## rpsK – Small ribosomal subunit protein uS11, Zymomonas mobilis

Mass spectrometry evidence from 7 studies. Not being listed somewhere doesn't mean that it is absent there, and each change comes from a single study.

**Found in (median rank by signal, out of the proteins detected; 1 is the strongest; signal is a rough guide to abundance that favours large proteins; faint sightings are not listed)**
- cultured cells; #98 of 1500 (7 studies, 74 to 120)

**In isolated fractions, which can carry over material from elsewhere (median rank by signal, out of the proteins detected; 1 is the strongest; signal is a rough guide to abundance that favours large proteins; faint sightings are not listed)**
- cultured cells, culture medium; #210 of 1200 (1 study)

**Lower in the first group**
- cellobiose-adapted growth vs glucose growth [cell pellets of Zymomonas mobilis ZM4 expressing Caulobacter crescentus glycosyl hydrolase GH3]: 2.6x (n=3)
- aerobic vs anaerobic growth, rich medium, stationary phase [Zymomonas mobilis ZM4 cells grown in rich medium with glucose]: 1.5x (n=3)
- 6 h vs first sample during ammonium-limited shift to N2 fixation [anaerobic minimal-medium cultures of Zymomonas mobilis ZM4 grown on glucose]: 1.5x (n=3)